# Homo sapiens CSF2RB (Cytokine receptor common subunit beta)

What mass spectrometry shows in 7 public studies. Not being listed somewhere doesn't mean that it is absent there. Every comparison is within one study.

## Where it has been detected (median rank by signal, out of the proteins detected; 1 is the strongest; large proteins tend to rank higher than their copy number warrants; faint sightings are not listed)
blood neutrophils	#2400 of 4000 (1 study)
neutrophils	#3300 of 5000 (1 study)
TEX cells	#4600 of 6800 (1 study)

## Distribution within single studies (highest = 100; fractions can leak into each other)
COG-LL-402h cells 100, TALL-104 cells 95, Kasumi-2 cells 57, COG-LL-355h cells 52, down to KARPAS-45 cells 7

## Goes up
human OCI-Ly18 diffuse large B cell lymphoma cells; EZH2 inhibitor vs DMSO: 1.5x (n=4)
human OCI-Ly8 diffuse large B cell lymphoma cells; DOT1L inhibitor plus EZH2 inhibitor vs DMSO: 2.4x (n=4)
human SU-DHL-6 diffuse large B cell lymphoma cells; EZH2 inhibitor vs DMSO: 1.6x (n=4)

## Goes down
human induced pluripotent stem cells 201B7 vs human dermal fibroblasts HDF1388 in culture; iPSC 201B7 vs parental dermal fibroblasts: quantified only in Fibroblasts (n=3)

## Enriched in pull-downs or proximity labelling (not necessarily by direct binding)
anti-IgG, anti-CXXC1 and anti-SETD1 immunoprecipitations from human multiple myeloma cells; CXXC1 pull-down vs IgG control: quantified only in CXXC1 IP (n=4)